CG7546 – CG7546, isoform B in Drosophila melanogaster [Q9VS83]

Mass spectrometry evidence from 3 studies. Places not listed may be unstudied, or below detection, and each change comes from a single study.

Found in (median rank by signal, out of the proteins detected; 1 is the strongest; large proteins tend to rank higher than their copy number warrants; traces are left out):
* S2R+ cells — #730 of 4200 (1 study)
* head — #1800 of 5300 (1 study)

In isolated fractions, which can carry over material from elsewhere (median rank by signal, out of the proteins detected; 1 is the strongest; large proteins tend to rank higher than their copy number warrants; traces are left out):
* S2 cells, lipid droplets — #490 of 4100 (1 study)